**Proline synthase co-transcribed bacterial homolog protein (Prosc), Mus musculus**

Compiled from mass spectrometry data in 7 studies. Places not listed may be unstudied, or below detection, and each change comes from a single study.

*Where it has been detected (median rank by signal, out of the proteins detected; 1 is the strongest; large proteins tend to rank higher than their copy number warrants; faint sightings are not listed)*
Hepa 1-6 cells: no. 910 of 4500 (1 study)
ML-1 cells: no. 2100 of 7000 (1 study)
cortical astrocytes: no. 2200 of 6500 (1 study)
N9 microglia: no. 2500 of 6300 (1 study)
MH22a cells: no. 3000 of 6300 (1 study)
NSC-34 cells: no. 3000 of 6300 (1 study)

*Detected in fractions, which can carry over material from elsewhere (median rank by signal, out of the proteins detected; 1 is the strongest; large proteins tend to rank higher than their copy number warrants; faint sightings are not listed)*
MH-S cells, extracellular vesicles: no. 800 of 4300 (1 study)

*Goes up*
Ndufs4 knockout vs non-targeting control [allograft tumors of mouse melanoma cells grown in C57BL/6 mice]: 1.4× (n=4)
tirapazamine-resistant subline (kept in 5 µM tirapazamine) vs parental line [mouse MH22a hepatoma cells]: 1.4× (n=3)

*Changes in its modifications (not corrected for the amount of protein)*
S244 phosphorylation (UID4383): 1 Gy X-rays vs unirradiated, 0.5 h after irradiation [mouse IB10 embryonic stem cells]: 260× higher (n=6)
S244 phosphorylation (UID4383): 1 Gy X-rays vs unirradiated, 4 h after irradiation [mouse IB10 embryonic stem cells]: 68× higher (n=6)